Title: Alpha_adaptinC2 domain-containing protein (AP2A1) in Chlorocebus sabaeus

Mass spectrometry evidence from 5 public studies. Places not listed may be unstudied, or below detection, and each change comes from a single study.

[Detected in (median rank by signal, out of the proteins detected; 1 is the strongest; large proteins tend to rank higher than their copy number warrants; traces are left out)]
* COS-7 cells — rank 740 of 7900 (1 study)
* Vero E6 cells (Chlorocebus sabaeus with Severe acute respiratory syndrome coronavirus 2) — rank 1000 of 3400 (4 studies, 800 to 1600)
* Vero E6 cells — rank 1500 of 5100 (2 studies, 840 to 2200)